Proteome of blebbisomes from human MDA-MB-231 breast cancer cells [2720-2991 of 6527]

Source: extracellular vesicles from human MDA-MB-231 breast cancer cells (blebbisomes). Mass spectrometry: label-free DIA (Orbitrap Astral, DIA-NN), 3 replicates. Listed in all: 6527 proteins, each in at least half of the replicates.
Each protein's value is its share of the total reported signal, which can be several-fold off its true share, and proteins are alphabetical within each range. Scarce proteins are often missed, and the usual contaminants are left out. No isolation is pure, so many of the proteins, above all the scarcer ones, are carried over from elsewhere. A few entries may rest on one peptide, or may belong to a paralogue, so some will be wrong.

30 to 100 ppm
{"gene": "ACOT8", "accession": "O14734", "usual location": "peroxisome"}
{"gene": "ACTR1B", "accession": "P42025", "usual location": "cytoplasm and cytoskeleton"}
{"gene": "ADK", "accession": "P55263", "usual location": "nucleus and cytoplasm"}
{"gene": "ALDH16A1", "accession": "Q8IZ83", "usual location": ""}
{"gene": "ALG6", "accession": "Q9Y672", "usual location": "endoplasmic reticulum"}
{"gene": "AMFR", "accession": "Q9UKV5", "usual location": "endoplasmic reticulum"}
{"gene": "APBB2", "accession": "Q92870", "usual location": "endoplasmic reticulum and Golgi"}
{"gene": "APOBEC3B", "accession": "Q9UH17", "usual location": "nucleus"}
{"gene": "ARAP1", "accession": "Q96P48", "usual location": "cytoplasm and Golgi"}
{"gene": "ARHGAP17", "accession": "Q68EM7", "usual location": "membrane and cytoplasm"}
{"gene": "ARHGEF12", "accession": "Q9NZN5", "usual location": "cytoplasm and membrane"}
{"gene": "ARHGEF7", "accession": "Q14155", "usual location": "cell junction and focal adhesion"}
{"gene": "ARL8A", "accession": "Q96BM9", "usual location": "late endosome membrane and lysosome"}
{"gene": "ARMC10", "accession": "Q8N2F6", "usual location": "endoplasmic reticulum and mitochondrion"}
{"gene": "ATP6V0A4", "accession": "Q9HBG4", "usual location": "apical cell membrane and basolateral cell membrane"}
{"gene": "ATP6V1H", "accession": "Q9UI12", "usual location": "cytoplasmic vesicle and clathrin-coated vesicle membrane"}
{"gene": "ATPAF2", "accession": "Q8N5M1", "usual location": "mitochondrion"}
{"gene": "BABAM2", "accession": "Q9NXR7", "usual location": "cytoplasm and nucleus"}
{"gene": "BICD2", "accession": "Q8TD16", "usual location": "Golgi and cytoplasm"}
{"gene": "BIRC6", "accession": "Q9NR09", "usual location": "Golgi and endosome"}
{"gene": "C6orf120", "accession": "Q7Z4R8", "usual location": "secreted"}
{"gene": "CACNA2D1", "accession": "P54289", "usual location": "membrane and cell membrane"}
{"gene": "CBL", "accession": "P22681", "usual location": "cytoplasm and cell membrane"}
{"gene": "CCDC134", "accession": "Q9H6E4", "usual location": "endoplasmic reticulum and secreted"}
{"gene": "CCDC170", "accession": "Q8IYT3", "usual location": "Golgi"}
{"gene": "CD40", "accession": "P25942", "usual location": "cell membrane and secreted"}
{"gene": "CD58", "accession": "P19256", "usual location": "cell membrane"}
{"gene": "CEP97", "accession": "Q8IW35", "usual location": "cytoplasm and cytoskeleton"}
{"gene": "CERS6", "accession": "Q6ZMG9", "usual location": "endoplasmic reticulum"}
{"gene": "CHPF2", "accession": "Q9P2E5", "usual location": "Golgi"}
{"gene": "CMBL", "accession": "Q96DG6", "usual location": "cytoplasm and cytosol"}
{"gene": "CMC2", "accession": "Q9NRP2", "usual location": "mitochondrion"}
{"gene": "CNOT9", "accession": "Q92600", "usual location": "nucleus and cytoplasm"}
{"gene": "COG3", "accession": "Q96JB2", "usual location": "Golgi"}
{"gene": "COL8A1", "accession": "P27658", "usual location": "secreted and extracellular space"}
{"gene": "COMMD5", "accession": "Q9GZQ3", "usual location": "cytoplasm and nucleus"}
{"gene": "COPS5", "accession": "Q92905", "usual location": "cytoplasm and cytosol"}
{"gene": "COQ2", "accession": "Q96H96", "usual location": "mitochondrion"}
{"gene": "COQ6", "accession": "Q9Y2Z9", "usual location": "mitochondrion and Golgi"}
{"gene": "COQ9", "accession": "O75208", "usual location": "mitochondrion"}
{"gene": "COX10", "accession": "Q12887", "usual location": "mitochondrion"}
{"gene": "COX18", "accession": "Q8N8Q8", "usual location": "mitochondrion"}
{"gene": "CPNE8", "accession": "Q86YQ8", "usual location": ""}
{"gene": "CRKL", "accession": "P46109", "usual location": ""}
{"gene": "CTBP1", "accession": "Q13363", "usual location": "cytoplasm and nucleus"}
{"gene": "CWC22", "accession": "Q9HCG8", "usual location": "nucleus"}
{"gene": "DCUN1D1", "accession": "Q96GG9", "usual location": "nucleus and cytoplasm"}
{"gene": "DDR1", "accession": "Q08345", "usual location": "cell membrane and secreted"}
{"gene": "DDX18", "accession": "Q9NVP1", "usual location": "nucleus and nucleolus"}
{"gene": "DNASE2", "accession": "O00115", "usual location": "lysosome"}
{"gene": "DUT", "accession": "P33316", "usual location": "nucleus and mitochondrion"}
{"gene": "ECM1", "accession": "Q16610", "usual location": "secreted and extracellular space"}
{"gene": "EDC4", "accession": "Q6P2E9", "usual location": "cytoplasm and p-body"}
{"gene": "EDF1", "accession": "O60869", "usual location": "cytoplasm and nucleus"}
{"gene": "ENO2", "accession": "P09104", "usual location": "cytoplasm and cell membrane"}
{"gene": "EPB41L2", "accession": "O43491", "usual location": "cytoplasm and cytoskeleton"}
{"gene": "EPG5", "accession": "Q9HCE0", "usual location": "cytoplasm and perinuclear region"}
{"gene": "ERBB2", "accession": "P04626", "usual location": "cell membrane and cell projection"}
{"gene": "ERGIC2", "accession": "Q96RQ1", "usual location": "endoplasmic reticulum and Golgi"}
{"gene": "EVI2B", "accession": "P34910", "usual location": "membrane"}
{"gene": "EXOC5", "accession": "O00471", "usual location": "cytoplasm and midbody"}
{"gene": "EXOC6B", "accession": "Q9Y2D4", "usual location": ""}
{"gene": "FAM114A1", "accession": "Q8IWE2", "usual location": "cytoplasm"}
{"gene": "FAM171A1", "accession": "Q5VUB5", "usual location": "cell membrane"}
{"gene": "FAM8A1", "accession": "Q9UBU6", "usual location": "membrane"}
{"gene": "FBXL18", "accession": "Q96ME1", "usual location": ""}
{"gene": "FHOD1", "accession": "Q9Y613", "usual location": "cytoplasm and cytoskeleton"}
{"gene": "FLAD1", "accession": "Q8NFF5", "usual location": "mitochondrion and cytoplasm"}
{"gene": "FLVCR1", "accession": "Q9Y5Y0", "usual location": "cell membrane and mitochondrion"}
{"gene": "FMNL2", "accession": "Q96PY5", "usual location": "cytoplasm"}
{"gene": "FUCA1", "accession": "P04066", "usual location": "lysosome"}
{"gene": "FUCA2", "accession": "Q9BTY2", "usual location": "secreted"}
{"gene": "FZD6", "accession": "O60353", "usual location": "membrane and cell membrane"}
{"gene": "GALC", "accession": "P54803", "usual location": "lysosome"}
{"gene": "GAR1", "accession": "Q9NY12", "usual location": "nucleus and nucleolus"}
{"gene": "GATB", "accession": "O75879", "usual location": "mitochondrion"}
{"gene": "GDE1", "accession": "Q9NZC3", "usual location": "cell membrane and cytoplasmic vesicle membrane"}
{"gene": "GGT1", "accession": "P19440", "usual location": "cell membrane"}
{"gene": "GLIPR2", "accession": "Q9H4G4", "usual location": "Golgi"}
{"gene": "GMPPA", "accession": "Q96IJ6", "usual location": "cytoplasm"}
{"gene": "GOLPH3", "accession": "Q9H4A6", "usual location": "Golgi and mitochondrion"}
{"gene": "GSTZ1", "accession": "O43708", "usual location": "cytoplasm"}
{"gene": "GUF1", "accession": "Q8N442", "usual location": "mitochondrion"}
{"gene": "GYS1", "accession": "P13807", "usual location": ""}
{"gene": "H6PD", "accession": "O95479", "usual location": "endoplasmic reticulum"}
{"gene": "HAX1", "accession": "O00165", "usual location": "mitochondrion and endoplasmic reticulum"}
{"gene": "HERC2", "accession": "O95714", "usual location": "cytoplasm and cytoskeleton"}
{"gene": "HLA-E", "accession": "P13747", "usual location": "cell membrane and Golgi"}
{"gene": "HPS6", "accession": "Q86YV9", "usual location": "microsome membrane and cytoplasm"}
{"gene": "HS3ST3B1", "accession": "Q9Y662", "usual location": "Golgi"}
{"gene": "IGF2BP2", "accession": "Q9Y6M1", "usual location": "nucleus and cytoplasm"}
{"gene": "ISCU", "accession": "Q9H1K1", "usual location": "mitochondrion and cytoplasm"}
{"gene": "KCTD12", "accession": "Q96CX2", "usual location": "presynaptic cell membrane and postsynaptic cell membrane"}
{"gene": "KPNA4", "accession": "O00629", "usual location": "cytoplasm and nucleus"}
{"gene": "LAMA5", "accession": "O15230", "usual location": "secreted and extracellular space"}
{"gene": "LCP1", "accession": "P13796", "usual location": "cytoplasm and cytoskeleton"}
{"gene": "LRRC47", "accession": "Q8N1G4", "usual location": ""}
{"gene": "LRRC57", "accession": "Q8N9N7", "usual location": "membrane"}
{"gene": "LSM2", "accession": "Q9Y333", "usual location": "nucleus"}
{"gene": "LSM6", "accession": "P62312", "usual location": "cytoplasm and nucleus"}
{"gene": "LSM7", "accession": "Q9UK45", "usual location": "nucleus"}
{"gene": "MAPKAPK2", "accession": "P49137", "usual location": "cytoplasm and nucleus"}
{"gene": "MATR3", "accession": "P43243", "usual location": "nucleus"}
{"gene": "MCCC1", "accession": "Q96RQ3", "usual location": "mitochondrion"}
{"gene": "MCM6", "accession": "Q14566", "usual location": "nucleus and chromosome"}
{"gene": "MCMBP", "accession": "Q9BTE3", "usual location": "nucleus"}
{"gene": "MEAK7", "accession": "Q6P9B6", "usual location": "membrane and cytoplasm"}
{"gene": "MFSD5", "accession": "Q6N075", "usual location": "cell membrane"}
{"gene": "MRPL18", "accession": "Q9H0U6", "usual location": "mitochondrion"}
{"gene": "MSRB2", "accession": "Q9Y3D2", "usual location": "mitochondrion"}
{"gene": "MTREX", "accession": "P42285", "usual location": "nucleus and nucleoplasm"}
{"gene": "MVD", "accession": "P53602", "usual location": "cytoplasm"}
{"gene": "MYO1E", "accession": "Q12965", "usual location": "cytoplasm and cytoskeleton"}
{"gene": "NASP", "accession": "P49321", "usual location": "cytoplasm and nucleus"}
{"gene": "NCBP1", "accession": "Q09161", "usual location": "nucleus and cytoplasm"}
{"gene": "NCS1", "accession": "P62166", "usual location": "Golgi and postsynaptic density"}
{"gene": "NDC1", "accession": "Q9BTX1", "usual location": "nucleus and nuclear pore complex"}
{"gene": "NDST1", "accession": "P52848", "usual location": "Golgi"}
{"gene": "NDUFS6", "accession": "O75380", "usual location": "mitochondrion"}
{"gene": "NEGR1", "accession": "Q7Z3B1", "usual location": "cell membrane"}
{"gene": "NELFCD", "accession": "Q8IXH7", "usual location": "nucleus"}
{"gene": "NISCH", "accession": "Q9Y2I1", "usual location": "cell membrane and cytoplasm"}
{"gene": "NOP2", "accession": "P46087", "usual location": "nucleus and nucleolus"}
{"gene": "NOP56", "accession": "O00567", "usual location": "nucleus and nucleolus"}
{"gene": "NPRL3", "accession": "Q12980", "usual location": "lysosome"}
{"gene": "NRBP1", "accession": "Q9UHY1", "usual location": "cytoplasm and cell cortex"}
{"gene": "NSUN2", "accession": "Q08J23", "usual location": "nucleus and nucleolus"}
{"gene": "NSUN4", "accession": "Q96CB9", "usual location": "mitochondrion"}
{"gene": "NUF2", "accession": "Q9BZD4", "usual location": "nucleus and chromosome"}
{"gene": "NUP107", "accession": "P57740", "usual location": "nucleus and nuclear pore complex"}
{"gene": "NUP160", "accession": "Q12769", "usual location": "nucleus and nuclear pore complex"}
{"gene": "NUP214", "accession": "P35658", "usual location": "nucleus and nuclear pore complex"}
{"gene": "NUP85", "accession": "Q9BW27", "usual location": "nucleus and nuclear pore complex"}
{"gene": "OSGEPL1", "accession": "Q9H4B0", "usual location": "mitochondrion"}
{"gene": "PAPSS2", "accession": "O95340", "usual location": ""}
{"gene": "PDK1", "accession": "Q15118", "usual location": "mitochondrion"}
{"gene": "PDSS1", "accession": "Q5T2R2", "usual location": "mitochondrion"}
{"gene": "PELO", "accession": "Q9BRX2", "usual location": "cytoplasm"}
{"gene": "PEX11B", "accession": "O96011", "usual location": "peroxisome"}
{"gene": "PEX14", "accession": "O75381", "usual location": "peroxisome"}
{"gene": "PGM3", "accession": "O95394", "usual location": ""}
{"gene": "PGP", "accession": "A6NDG6", "usual location": ""}
{"gene": "PGS1", "accession": "Q32NB8", "usual location": "mitochondrion"}
{"gene": "PHLDA1", "accession": "Q8WV24", "usual location": "cytoplasm and cytoplasmic vesicle"}
{"gene": "PI4KA", "accession": "P42356", "usual location": "cytoplasm and cell membrane"}
{"gene": "PIK3C3", "accession": "Q8NEB9", "usual location": "midbody and late endosome"}
{"gene": "PIN4", "accession": "Q9Y237", "usual location": "nucleus and nucleolus"}
{"gene": "PIP5K1A", "accession": "Q99755", "usual location": "cell membrane and cytoplasm"}
{"gene": "PISD", "accession": "Q9UG56", "usual location": "mitochondrion and cytoplasm"}
{"gene": "PITPNA", "accession": "Q00169", "usual location": "cytoplasm and nucleus"}
{"gene": "PLAA", "accession": "Q9Y263", "usual location": "nucleus and cytoplasm"}
{"gene": "PLD1", "accession": "Q13393", "usual location": "cytoplasm and perinuclear region"}
{"gene": "PLEKHB2", "accession": "Q96CS7", "usual location": "recycling endosome membrane"}
{"gene": "PLXND1", "accession": "Q9Y4D7", "usual location": "cell membrane and cell projection"}
{"gene": "POGLUT1", "accession": "Q8NBL1", "usual location": "endoplasmic reticulum"}
{"gene": "POTEI", "accession": "P0CG38", "usual location": ""}
{"gene": "PPP1R7", "accession": "Q15435", "usual location": "nucleus"}
{"gene": "PRKAG1", "accession": "P54619", "usual location": ""}
{"gene": "PRKAR2A", "accession": "P13861", "usual location": "cytoplasm and cell membrane"}
{"gene": "PSMB4", "accession": "P28070", "usual location": "cytoplasm and nucleus"}
{"gene": "PSMG2", "accession": "Q969U7", "usual location": "nucleus"}
{"gene": "PTGR2", "accession": "Q8N8N7", "usual location": "cytoplasm"}
{"gene": "PTK2", "accession": "Q05397", "usual location": "cell junction and focal adhesion"}
{"gene": "PTRHD1", "accession": "Q6GMV3", "usual location": ""}
{"gene": "PUSL1", "accession": "Q8N0Z8", "usual location": ""}
{"gene": "PWP2", "accession": "Q15269", "usual location": "nucleus and nucleolus"}
{"gene": "RAB24", "accession": "Q969Q5", "usual location": "cytoplasm and cytosol"}
{"gene": "RAB33B", "accession": "Q9H082", "usual location": "Golgi and preautophagosomal structure membrane"}
{"gene": "RABGAP1", "accession": "Q9Y3P9", "usual location": "cytoplasm and cytosol"}
{"gene": "RAD50", "accession": "Q92878", "usual location": "nucleus and chromosome"}
{"gene": "RALY", "accession": "Q9UKM9", "usual location": "nucleus"}
{"gene": "RANBP9", "accession": "Q96S59", "usual location": "cytoplasm and nucleus"}
{"gene": "RARS2", "accession": "Q5T160", "usual location": "mitochondrion"}
{"gene": "RASA3", "accession": "Q14644", "usual location": "cell membrane"}
{"gene": "RB1", "accession": "P06400", "usual location": "nucleus and cytoplasm"}
{"gene": "RCC2", "accession": "Q9P258", "usual location": "nucleus and nucleolus"}
{"gene": "RELL1", "accession": "Q8IUW5", "usual location": "cell membrane"}
{"gene": "RETREG2", "accession": "Q8NC44", "usual location": "endoplasmic reticulum"}
{"gene": "RFC2", "accession": "P35250", "usual location": "nucleus"}
{"gene": "RFC4", "accession": "P35249", "usual location": "nucleus"}
{"gene": "RIDA", "accession": "P52758", "usual location": "cytoplasm and nucleus"}
{"gene": "RPIA", "accession": "P49247", "usual location": ""}
{"gene": "RPL19", "accession": "P84098", "usual location": "cytoplasm"}
{"gene": "RPRD1B", "accession": "Q9NQG5", "usual location": "nucleus"}
{"gene": "RRP12", "accession": "Q5JTH9", "usual location": "nucleus and nucleolus"}
{"gene": "RTRAF", "accession": "Q9Y224", "usual location": "nucleus and cytoplasm"}
{"gene": "S100A2", "accession": "P29034", "usual location": ""}
{"gene": "SAAL1", "accession": "Q96ER3", "usual location": "nucleus"}
{"gene": "SDHAF2", "accession": "Q9NX18", "usual location": "mitochondrion"}
{"gene": "SEC23A", "accession": "Q15436", "usual location": "cytoplasmic vesicle and copii-coated vesicle membrane"}
{"gene": "SEC24D", "accession": "O94855", "usual location": "cytoplasmic vesicle and copii-coated vesicle membrane"}
{"gene": "SECTM1", "accession": "Q8WVN6", "usual location": "cell membrane and secreted"}
{"gene": "SEH1L", "accession": "Q96EE3", "usual location": "chromosome and centromere"}
{"gene": "SELENOK", "accession": "Q9Y6D0", "usual location": "endoplasmic reticulum and cell membrane"}
{"gene": "SEMA7A", "accession": "O75326", "usual location": "cell membrane"}
{"gene": "SH3GLB1", "accession": "Q9Y371", "usual location": "cytoplasm and Golgi"}
{"gene": "SHOC2", "accession": "Q9UQ13", "usual location": "cytoplasm and nucleus"}
{"gene": "SIGMAR1", "accession": "Q99720", "usual location": "nucleus and cytoplasmic vesicle"}
{"gene": "SLC19A2", "accession": "O60779", "usual location": "cell membrane"}
{"gene": "SLC20A2", "accession": "Q08357", "usual location": "cell membrane and apical cell membrane"}
{"gene": "SLC25A16", "accession": "P16260", "usual location": "mitochondrion"}
{"gene": "SLC25A30", "accession": "Q5SVS4", "usual location": "mitochondrion"}
{"gene": "SLC25A46", "accession": "Q96AG3", "usual location": "mitochondrion"}
{"gene": "SLC2A12", "accession": "Q8TD20", "usual location": "cell membrane and endomembrane system"}
{"gene": "SLC30A5", "accession": "Q8TAD4", "usual location": "Golgi and cytoplasmic vesicle"}
{"gene": "SLC35C1", "accession": "Q96A29", "usual location": "Golgi"}
{"gene": "SLC4A1AP", "accession": "Q9BWU0", "usual location": "nucleus and cytoplasm"}
{"gene": "SLC9A1", "accession": "P19634", "usual location": "cell membrane and basolateral cell membrane"}
{"gene": "SMAP1", "accession": "Q8IYB5", "usual location": "cell membrane"}
{"gene": "SMDT1", "accession": "Q9H4I9", "usual location": "mitochondrion"}
{"gene": "SPC24", "accession": "Q8NBT2", "usual location": "nucleus and chromosome"}
{"gene": "SPTLC3", "accession": "Q9NUV7", "usual location": "endoplasmic reticulum"}
{"gene": "STING1", "accession": "Q86WV6", "usual location": "endoplasmic reticulum and cytoplasm"}
{"gene": "SUCO", "accession": "Q9UBS9", "usual location": "rough endoplasmic reticulum membrane"}
{"gene": "SUGT1", "accession": "Q9Y2Z0", "usual location": "cytoplasm and nucleus"}
{"gene": "SYAP1", "accession": "Q96A49", "usual location": "cytoplasm and perinuclear region"}
{"gene": "TAPT1", "accession": "Q6NXT6", "usual location": "cytoplasm and cytoskeleton"}
{"gene": "TBC1D4", "accession": "O60343", "usual location": "cytoplasm"}
{"gene": "TBC1D9B", "accession": "Q66K14", "usual location": "membrane"}
{"gene": "TEFM", "accession": "Q96QE5", "usual location": "mitochondrion"}
{"gene": "THNSL1", "accession": "Q8IYQ7", "usual location": ""}
{"gene": "TIMP2", "accession": "P16035", "usual location": "secreted"}
{"gene": "TLN2", "accession": "Q9Y4G6", "usual location": "cytoplasm and cell junction"}
{"gene": "TMED3", "accession": "Q9Y3Q3", "usual location": "endoplasmic reticulum and Golgi"}
{"gene": "TMEM147", "accession": "Q9BVK8", "usual location": "endoplasmic reticulum and nucleus"}
{"gene": "TMEM222", "accession": "Q9H0R3", "usual location": "membrane and cell projection"}
{"gene": "TMEM35B", "accession": "Q8NCS4", "usual location": "membrane"}
{"gene": "TMEM94", "accession": "Q12767", "usual location": "endoplasmic reticulum"}
{"gene": "TMEM9B", "accession": "Q9NQ34", "usual location": "lysosome and early endosome membrane"}
{"gene": "TMOD3", "accession": "Q9NYL9", "usual location": "cytoplasm and cytoskeleton"}
{"gene": "TMPPE", "accession": "Q6ZT21", "usual location": "membrane"}
{"gene": "TRAPPC3", "accession": "O43617", "usual location": "Golgi and endoplasmic reticulum"}
{"gene": "TRIM32", "accession": "Q13049", "usual location": "cytoplasm and mitochondrion"}
{"gene": "TRIOBP", "accession": "Q9H2D6", "usual location": "nucleus and cytoplasm"}
{"gene": "TRIP10", "accession": "Q15642", "usual location": "cytoplasm and cytoskeleton"}
{"gene": "TSPAN9", "accession": "O75954", "usual location": "membrane"}
{"gene": "TTI1", "accession": "O43156", "usual location": "cytoplasm"}
{"gene": "TWF1", "accession": "Q12792", "usual location": "cytoplasm and cytoskeleton"}
{"gene": "TYK2", "accession": "P29597", "usual location": ""}
{"gene": "UAP1L1", "accession": "Q3KQV9", "usual location": ""}
{"gene": "UBL3", "accession": "O95164", "usual location": "cell membrane"}
{"gene": "UFD1", "accession": "Q92890", "usual location": "nucleus and cytoplasm"}
{"gene": "UGT8", "accession": "Q16880", "usual location": "membrane and endoplasmic reticulum"}
{"gene": "VPS37B", "accession": "Q9H9H4", "usual location": "late endosome membrane"}
{"gene": "VPS37C", "accession": "A5D8V6", "usual location": "late endosome membrane"}
{"gene": "WDFY1", "accession": "Q8IWB7", "usual location": "early endosome"}
{"gene": "WNK1", "accession": "Q9H4A3", "usual location": "cytoplasm and nucleus"}

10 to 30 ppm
{"symbol": "ACTA2", "protein id": "P62736", "usual location": "cytoplasm and cytoskeleton"}
{"symbol": "ATP6V1G1", "protein id": "O75348", "usual location": "apical cell membrane"}
{"symbol": "CYB561", "protein id": "P49447", "usual location": "cytoplasmic vesicle and secretory vesicle"}
{"symbol": "DMAC1", "protein id": "Q96GE9", "usual location": "mitochondrion"}
{"symbol": "DNAJC8", "protein id": "O75937", "usual location": "nucleus"}
{"symbol": "F2RL3", "protein id": "Q96RI0", "usual location": "cell membrane"}
{"symbol": "FIBP", "protein id": "O43427", "usual location": "nucleus and endomembrane system"}
{"symbol": "FUBP3", "protein id": "Q96I24", "usual location": "nucleus"}
{"symbol": "GALNT6", "protein id": "Q8NCL4", "usual location": "Golgi"}
{"symbol": "GLMN", "protein id": "Q92990", "usual location": ""}
{"symbol": "MECR", "protein id": "Q9BV79", "usual location": "mitochondrion and cytoplasm"}
{"symbol": "MRPL42", "protein id": "Q9Y6G3", "usual location": "mitochondrion"}
{"symbol": "MSH2", "protein id": "P43246", "usual location": "nucleus and chromosome"}
{"symbol": "NDUFA7", "protein id": "O95182", "usual location": "mitochondrion"}
{"symbol": "PCBD2", "protein id": "Q9H0N5", "usual location": ""}
{"symbol": "POFUT2", "protein id": "Q9Y2G5", "usual location": "endoplasmic reticulum and Golgi"}
{"symbol": "PRKACB", "protein id": "P22694", "usual location": "cytoplasm and cell membrane"}
{"symbol": "PRSS23", "protein id": "O95084", "usual location": "secreted"}
{"symbol": "RASA1", "protein id": "P20936", "usual location": "cytoplasm"}
{"symbol": "RASEF", "protein id": "Q8IZ41", "usual location": "cytoplasm and perinuclear region"}
{"symbol": "SEC24A", "protein id": "O95486", "usual location": "cytoplasmic vesicle and copii-coated vesicle membrane"}
{"symbol": "SLC39A13", "protein id": "Q96H72", "usual location": "Golgi and cytoplasmic vesicle membrane"}
{"symbol": "STS", "protein id": "P08842", "usual location": "cytoplasmic vesicle and secretory vesicle"}
{"symbol": "TBCE", "protein id": "Q15813", "usual location": "cytoplasm and cytoskeleton"}
{"symbol": "UCHL5", "protein id": "Q9Y5K5", "usual location": "cytoplasm and nucleus"}